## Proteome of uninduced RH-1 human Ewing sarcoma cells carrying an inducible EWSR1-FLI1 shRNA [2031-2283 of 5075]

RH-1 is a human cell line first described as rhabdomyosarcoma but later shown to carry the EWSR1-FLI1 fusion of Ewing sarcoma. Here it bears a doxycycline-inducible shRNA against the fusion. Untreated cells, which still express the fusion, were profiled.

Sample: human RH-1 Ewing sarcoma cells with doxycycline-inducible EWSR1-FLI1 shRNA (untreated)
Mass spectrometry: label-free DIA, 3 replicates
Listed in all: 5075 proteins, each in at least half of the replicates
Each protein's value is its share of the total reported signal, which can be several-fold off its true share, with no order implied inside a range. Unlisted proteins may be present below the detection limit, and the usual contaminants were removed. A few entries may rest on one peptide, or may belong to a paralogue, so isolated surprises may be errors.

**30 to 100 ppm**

| Symbol | Accession | Description |
| --- | --- | --- |
| AASDHPPT | Q9NRN7 | L-aminoadipate-semialdehyde dehydrogenase-phosphopantetheinyl transferase |
| ACOT9 | Q9Y305 | Acyl-coenzyme A thioesterase 9, mitochondrial |
| AFDN | P55196 | Afadin |
| AGK | Q53H12 | Acylglycerol kinase, mitochondrial |
| AHCTF1 | Q8WYP5 | Protein ELYS |
| ALDH4A1 | P30038 | Delta-1-pyrroline-5-carboxylate dehydrogenase, mitochondrial |
| ALG9 | Q9H6U8 | Alpha-1,2-mannosyltransferase ALG9 |
| ANK3 | Q12955 | Ankyrin-3 |
| ANLN | Q9NQW6 | Anillin |
| ANXA4 | P09525 | Annexin A4 |
| APPL1 | Q9UKG1 | DCC-interacting protein 13-alpha |
| ARF6 | P62330 | ADP-ribosylation factor 6 |
| ARHGAP1 | Q07960 | Rho GTPase-activating protein 1 |
| ARL6IP4 | Q66PJ3 | ADP-ribosylation factor-like protein 6-interacting protein 4 |
| ATP5PD | O75947 | ATP synthase peripheral stalk subunit d, mitochondrial |
| ATR | Q13535 | Serine/threonine-protein kinase ATR |
| BAX | Q07812 | Apoptosis regulator BAX |
| BCAT2 | O15382 | Branched-chain-amino-acid aminotransferase, mitochondrial |
| BLVRB | P30043 | Flavin reductase (NADPH) |
| BPTF | Q12830 | Nucleosome-remodeling factor subunit BPTF |
| BRI3BP | Q8WY22 | BRI3-binding protein |
| CARM1 | Q86X55 | Histone-arginine methyltransferase CARM1 |
| CCDC88A | Q3V6T2 | Girdin |
| CCNB1 | P14635 | G2/mitotic-specific cyclin-B1 |
| CDC27 | P30260 | Cell division cycle protein 27 homolog |
| CDC73 | Q6P1J9 | Parafibromin |
| CDK9 | P50750 | Cyclin-dependent kinase 9 |
| CDKN2AIP | Q9NXV6 | CDKN2A-interacting protein |
| CENPB | P07199 | Major centromere autoantigen B |
| CENPF | P49454 | Centromere protein F |
| CES4A | Q5XG92 | Carboxylesterase 4A |
| CHAF1A | Q13111 | Chromatin assembly factor 1 subunit A |
| CKAP2 | Q8WWK9 | Cytoskeleton-associated protein 2 |
| CLPTM1L | Q96KA5 | Lipid scramblase CLPTM1L |
| CMAS | Q8NFW8 | N-acylneuraminate cytidylyltransferase |
| CMBL | Q96DG6 | Carboxymethylenebutenolidase homolog |
| CMTR1 | Q8N1G2 | Cap-specific mRNA (nucleoside-2'-O-)-methyltransferase 1 |
| CNIH4 | Q9P003 | Protein cornichon homolog 4 |
| CNOT3 | O75175 | CCR4-NOT transcription complex subunit 3 |
| COX6C | P09669 | Cytochrome c oxidase subunit 6C |
| CPVL | Q9H3G5 | Probable serine carboxypeptidase CPVL |
| CRTAP | O75718 | Cartilage-associated protein |
| CUL2 | Q13617 | Cullin-2 |
| CWC27 | Q6UX04 | Spliceosome-associated protein CWC27 homolog |
| DDI2 | Q5TDH0 | Protein DDI1 homolog 2 |
| DDRGK1 | Q96HY6 | DDRGK domain-containing protein 1 |
| DDX24 | Q9GZR7 | ATP-dependent RNA helicase DDX24 |
| DDX50 | Q9BQ39 | ATP-dependent RNA helicase DDX50 |
| DDX56 | Q9NY93 | Probable ATP-dependent RNA helicase DDX56 |
| DHX36 | Q9H2U1 | ATP-dependent DNA/RNA helicase DHX36 |
| DIP2B | Q9P265 | Disco-interacting protein 2 homolog B |
| DLG1 | Q12959 | Disks large homolog 1 |
| DMD | P11532 | Dystrophin |
| DNAJA3 | Q96EY1 | DnaJ homolog subfamily A member 3, mitochondrial |
| EHHADH | Q08426 | Peroxisomal bifunctional enzyme |
| EIF3C | Q99613 | Eukaryotic translation initiation factor 3 subunit C |
| EMG1 | Q92979 | Ribosomal RNA small subunit methyltransferase NEP1 |
| EPB41L3 | Q9Y2J2 | Band 4.1-like protein 3 |
| EPHX1 | P07099 | Epoxide hydrolase 1 |
| EPS15L1 | Q9UBC2 | Epidermal growth factor receptor substrate 15-like 1 |
| ERCC6L | Q2NKX8 | DNA excision repair protein ERCC-6-like |
| EXOSC2 | Q13868 | Exosome complex component RRP4 |
| FAM50A | Q14320 | Protein FAM50A |
| FECH | P22830 | Ferrochelatase, mitochondrial |
| FERMT2 | Q96AC1 | Fermitin family homolog 2 |
| FKBP10 | Q96AY3 | Peptidyl-prolyl cis-trans isomerase FKBP10 |
| FKBP5 | Q13451 | Peptidyl-prolyl cis-trans isomerase FKBP5 |
| FNTA | P49354 | Protein farnesyltransferase/geranylgeranyltransferase type-1 subunit alpha |
| FRG1 | Q14331 | Protein FRG1 |
| GAK | O14976 | Cyclin-G-associated kinase |
| GCFC2 | P16383 | Intron Large complex component GCFC2 |
| GEMIN4 | P57678 | Gem-associated protein 4 |
| GET4 | Q7L5D6 | Golgi to ER traffic protein 4 homolog |
| GNE | Q9Y223 | Bifunctional UDP-N-acetylglucosamine 2-epimerase/N-acetylmannosamine kinase |
| GNL3L | Q9NVN8 | Guanine nucleotide-binding protein-like 3-like protein |
| GNS | P15586 | N-acetylglucosamine-6-sulfatase |
| GPATCH8 | Q9UKJ3 | G patch domain-containing protein 8 |
| GSPT2 | Q8IYD1 | Eukaryotic peptide chain release factor GTP-binding subunit ERF3B |
| GSTM1 | P09488 | Glutathione S-transferase Mu 1 |
| GTF2F2 | P13984 | General transcription factor IIF subunit 2 |
| GTF3C3 | Q9Y5Q9 | General transcription factor 3C polypeptide 3 |
| HECTD3 | Q5T447 | E3 ubiquitin-protein ligase HECTD3 |
| HERC4 | Q5GLZ8 | Probable E3 ubiquitin-protein ligase HERC4 |
| HEXIM1 | O94992 | Protein HEXIM1 |
| HGS | O14964 | Hepatocyte growth factor-regulated tyrosine kinase substrate |
| HLTF | Q14527 | Helicase-like transcription factor |
| HOOK3 | Q86VS8 | Protein Hook homolog 3 |
| HSDL2 | Q6YN16 | Hydroxysteroid dehydrogenase-like protein 2 |
| HSPA12A | O43301 | Heat shock 70 kDa protein 12A |
| IDH3G | P51553 | Isocitrate dehydrogenase [NAD] subunit gamma, mitochondrial |
| IFT88 | Q13099 | Intraflagellar transport protein 88 homolog |
| IL1RAP | Q9NPH3 | Interleukin-1 receptor accessory protein |
| ILKAP | Q9H0C8 | Integrin-linked kinase-associated serine/threonine phosphatase 2C |
| ITGB5 | P18084 | Integrin beta-5 |
| KIF22 | Q14807 | Kinesin-like protein KIF22 |
| KLC2 | Q9H0B6 | Kinesin light chain 2 |
| KRR1 | Q13601 | KRR1 small subunit processome component homolog |
| LARP7 | Q4G0J3 | La-related protein 7 |
| LSG1 | Q9H089 | Large subunit GTPase 1 homolog |
| LSM12 | Q3MHD2 | Protein LSM12 |
| LSM14B | Q9BX40 | Protein LSM14 homolog B |
| LSM2 | Q9Y333 | U6 snRNA-associated Sm-like protein LSm2 |
| LTN1 | O94822 | E3 ubiquitin-protein ligase listerin |
| LUZP1 | Q86V48 | Leucine zipper protein 1 |
| LZIC | Q8WZA0 | Protein LZIC |
| LZTFL1 | Q9NQ48 | Leucine zipper transcription factor-like protein 1 |
| MAGED1 | Q9Y5V3 | Melanoma-associated antigen D1 |
| MAN2B1 | O00754 | Lysosomal alpha-mannosidase |
| MAP1S | Q66K74 | Microtubule-associated protein 1S |
| MAP2K1 | Q02750 | Dual specificity mitogen-activated protein kinase kinase 1 |
| MAP7D1 | Q3KQU3 | MAP7 domain-containing protein 1 |
| MAVS | Q7Z434 | Mitochondrial antiviral-signaling protein |
| MBD3 | O95983 | Methyl-CpG-binding domain protein 3 |
| MESD | Q14696 | LRP chaperone MESD |
| METTL13 | Q8N6R0 | eEF1A lysine and N-terminal methyltransferase |
| MIPEP | Q99797 | Mitochondrial intermediate peptidase |
| MMUT | P22033 | Methylmalonyl-CoA mutase, mitochondrial |
| MPDU1 | O75352 | Mannose-P-dolichol utilization defect 1 protein |
| MRPL21 | Q7Z2W9 | Large ribosomal subunit protein bL21m |
| MRPL22 | Q9NWU5 | Large ribosomal subunit protein uL22m |
| MRPL9 | Q9BYD2 | Large ribosomal subunit protein bL9m |
| MRPS18A | Q9NVS2 | Large ribosomal subunit protein mL66 |
| MRPS22 | P82650 | Small ribosomal subunit protein mS22 |
| MRPS23 | Q9Y3D9 | Small ribosomal subunit protein mS23 |
| MRPS7 | Q9Y2R9 | Small ribosomal subunit protein uS7m |
| MTMR6 | Q9Y217 | Phosphatidylinositol-3,5-bisphosphate 3-phosphatase MTMR6 |
| MTX2 | O75431 | Metaxin-2 |
| MYDGF | Q969H8 | Myeloid-derived growth factor |
| MYO9A | B2RTY4 | Unconventional myosin-IXa |
| NAPA | P54920 | Alpha-soluble NSF attachment protein |
| NEK9 | Q8TD19 | Serine/threonine-protein kinase Nek9 |
| NFASC | O94856 | Neurofascin |
| NFS1 | Q9Y697 | Cysteine desulfurase |
| NIF3L1 | Q9GZT8 | NIF3-like protein 1 |
| NKRF | O15226 | NF-kappa-B-repressing factor |
| NOC3L | Q8WTT2 | Nucleolar complex protein 3 homolog |
| NOC4L | Q9BVI4 | Nucleolar complex protein 4 homolog |
| NOL9 | Q5SY16 | Polynucleotide 5'-hydroxyl-kinase NOL9 |
| NOSIP | Q9Y314 | Nitric oxide synthase-interacting protein |
| NPM3 | O75607 | Nucleoplasmin-3 |
| NTMT1 | Q9BV86 | N-terminal Xaa-Pro-Lys N-methyltransferase 1 |
| NUP188 | Q5SRE5 | Nucleoporin NUP188 |
| NUP35 | Q8NFH5 | Nucleoporin NUP35 |
| NUP54 | Q7Z3B4 | Nucleoporin p54 |
| OAS2 | P29728 | 2'-5'-oligoadenylate synthase 2 |
| OSBPL9 | Q96SU4 | Oxysterol-binding protein-related protein 9 |
| OSGEP | Q9NPF4 | tRNA N6-adenosine threonylcarbamoyltransferase |
| OXSR1 | O95747 | Serine/threonine-protein kinase OSR1 |
| P4HA1 | P13674 | Prolyl 4-hydroxylase subunit alpha-1 |
| PACSIN2 | Q9UNF0 | Protein kinase C and casein kinase substrate in neurons protein 2 |
| PALS2 | Q9NZW5 | Protein PALS2 |
| PAPOLA | P51003 | Poly(A) polymerase alpha |
| PCBD2 | Q9H0N5 | Pterin-4-alpha-carbinolamine dehydratase 2 |
| PDCD2L | Q9BRP1 | Programmed cell death protein 2-like |
| PDE12 | Q6L8Q7 | 2',5'-phosphodiesterase 12 |
| PDE3A | Q14432 | cGMP-inhibited 3',5'-cyclic phosphodiesterase 3A |
| PHIP | Q8WWQ0 | PH-interacting protein |
| PKN1 | Q16512 | Serine/threonine-protein kinase N1 |
| PLIN1 | O60240 | Perilipin-1 |
| PMM2 | O15305 | Phosphomannomutase 2 |
| PNPT1 | Q8TCS8 | Polyribonucleotide nucleotidyltransferase 1, mitochondrial |
| POGZ | Q7Z3K3 | Pogo transposable element with ZNF domain |
| POLA2 | Q14181 | DNA polymerase alpha subunit B |
| POLR2C | P19387 | DNA-directed RNA polymerase II subunit RPB3 |
| POLR2H | P52434 | DNA-directed RNA polymerases I, II, and III subunit RPABC3 |
| PPAN | Q9NQ55 | Suppressor of SWI4 1 homolog |
| PPP6R1 | Q9UPN7 | Serine/threonine-protein phosphatase 6 regulatory subunit 1 |
| PRAF2 | O60831 | PRA1 family protein 2 |
| PREB | Q9HCU5 | Guanine nucleotide-exchange factor SEC12 |
| PRKCI | P41743 | Protein kinase C iota type |
| PRP4K | Q13523 | Serine/threonine-protein kinase PRP4 homolog |
| PRPSAP2 | O60256 | Phosphoribosyl pyrophosphate synthase-associated protein 2 |
| PRXL2A | Q9BRX8 | Peroxiredoxin-like 2A |
| PSMD10 | O75832 | 26S proteasome non-ATPase regulatory subunit 10 |
| QPRT | Q15274 | Nicotinate-nucleotide pyrophosphorylase [carboxylating] |
| RACGAP1 | Q9H0H5 | Rac GTPase-activating protein 1 |
| RALGAPB | Q86X10 | Ral GTPase-activating protein subunit beta |
| RAP1GAP | P47736 | Rap1 GTPase-activating protein 1 |
| RAP1GDS1 | P52306 | Rap1 GTPase-GDP dissociation stimulator 1 |
| RAPH1 | Q70E73 | Ras-associated and pleckstrin homology domains-containing protein 1 |
| RASGRP4 | Q8TDF6 | RAS guanyl-releasing protein 4 |
| REPS1 | Q96D71 | RalBP1-associated Eps domain-containing protein 1 |
| RHEB | Q15382 | GTP-binding protein Rheb |
| RNASEH2A | O75792 | Ribonuclease H2 subunit A |
| RNF20 | Q5VTR2 | E3 ubiquitin-protein ligase BRE1A |
| RNMT | O43148 | mRNA cap guanine-N(7) methyltransferase |
| ROCK2 | O75116 | Rho-associated protein kinase 2 |
| RPS29 | P62273 | Small ribosomal subunit protein uS14 |
| RPTOR | Q8N122 | Regulatory-associated protein of mTOR |
| RTF1 | Q92541 | RNA polymerase-associated protein RTF1 homolog |
| RTF2 | Q9BY42 | Replication termination factor 2 |
| SAMHD1 | Q9Y3Z3 | Deoxynucleoside triphosphate triphosphohydrolase SAMHD1 |
| SDAD1 | Q9NVU7 | Protein SDA1 homolog |
| SDCBP | O00560 | Syntenin-1 |
| SEC24A | O95486 | Protein transport protein Sec24A |
| SEC61G | P60059 | Protein transport protein Sec61 subunit gamma |
| SEH1L | Q96EE3 | Nucleoporin SEH1 |
| SEPTIN4 | O43236 | Septin-4 |
| SH3GL1 | Q99961 | Endophilin-A2 |
| SIPA1L3 | O60292 | Signal-induced proliferation-associated 1-like protein 3 |
| SLC25A24 | Q6NUK1 | Mitochondrial adenyl nucleotide antiporter SLC25A24 |
| SLC27A4 | Q6P1M0 | Long-chain fatty acid transport protein 4 |
| SLC4A2 | P04920 | Anion exchange protein 2 |
| SLC7A11 | Q9UPY5 | Cystine/glutamate transporter |
| SNX3 | O60493 | Sorting nexin-3 |
| SNX6 | Q9UNH7 | Sorting nexin-6 |
| SPN | P16150 | Leukosialin |
| SPTLC1 | O15269 | Serine palmitoyltransferase 1 |
| SRP9 | P49458 | Signal recognition particle 9 kDa protein |
| SRSF10 | O75494 | Serine/arginine-rich splicing factor 10 |
| SSR3 | Q9UNL2 | Translocon-associated protein subunit gamma |
| STX12 | Q86Y82 | Syntaxin-12 |
| TACO1 | Q9BSH4 | Translational activator of cytochrome c oxidase 1 |
| TAOK1 | Q7L7X3 | Serine/threonine-protein kinase TAO1 |
| TARS2 | Q9BW92 | Threonine--tRNA ligase, mitochondrial |
| TBCC | Q15814 | Tubulin-specific chaperone C |
| TBR1 | Q16650 | T-box brain protein 1 |
| TCEA1 | P23193 | Transcription elongation factor A protein 1 |
| TK1 | P04183 | Thymidine kinase, cytosolic |
| TMED2 | Q15363 | Transmembrane emp24 domain-containing protein 2 |
| TMED9 | Q9BVK6 | Transmembrane emp24 domain-containing protein 9 |
| TMOD3 | Q9NYL9 | Tropomodulin-3 |
| TMTC3 | Q6ZXV5 | Protein O-mannosyl-transferase TMTC3 |
| TMX2 | Q9Y320 | Thioredoxin-related transmembrane protein 2 |
| TNPO2 | O14787 | Transportin-2 |
| TOMM20 | Q15388 | Mitochondrial import receptor subunit TOM20 homolog |
| TOR1AIP2 | Q8NFQ8 | Torsin-1A-interacting protein 2 |
| TRMT112 | Q9UI30 | Multifunctional methyltransferase subunit TRM112-like protein |
| TRMT1L | Q7Z2T5 | tRNA (guanine(27)-N(2))-dimethyltransferase |
| TRNT1 | Q96Q11 | CCA tRNA nucleotidyltransferase 1, mitochondrial |
| TSPO | P30536 | Translocator protein |
| TUT7 | Q5VYS8 | Terminal uridylyltransferase 7 |
| UBE2C | O00762 | Ubiquitin-conjugating enzyme E2 C |
| UBE2V2 | Q15819 | Ubiquitin-conjugating enzyme E2 variant 2 |
| UBE3C | Q15386 | Ubiquitin-protein ligase E3C |
| UBXN7 | O94888 | UBX domain-containing protein 7 |
| USP47 | Q96K76 | Ubiquitin carboxyl-terminal hydrolase 47 |
| UTP14A | Q9BVJ6 | U3 small nucleolar RNA-associated protein 14 homolog A |
| UTP18 | Q9Y5J1 | U3 small nucleolar RNA-associated protein 18 homolog |
| VPS4B | O75351 | Vacuolar protein sorting-associated protein 4B |
| WASHC4 | Q2M389 | WASH complex subunit 4 |
| WDR26 | Q9H7D7 | WD repeat-containing protein 26 |
| WDR70 | Q9NW82 | WD repeat-containing protein 70 |
| WDR74 | Q6RFH5 | WD repeat-containing protein 74 |
| WHRN | Q9P202 | Whirlin |
| XPO4 | Q9C0E2 | Exportin-4 |
| YRDC | Q86U90 | Threonylcarbamoyl-AMP synthase |
| YTHDC2 | Q9H6S0 | 3'-5' RNA helicase YTHDC2 |
| ZC3H14 | Q6PJT7 | Zinc finger CCCH domain-containing protein 14 |
| ZFYVE16 | Q7Z3T8 | Zinc finger FYVE domain-containing protein 16 |
| ZMYM2 | Q9UBW7 | Zinc finger MYM-type protein 2 |
| ZNF280C | Q8ND82 | Zinc finger protein 280C |
| ZNF766 | Q5HY98 | Zinc finger protein 766 |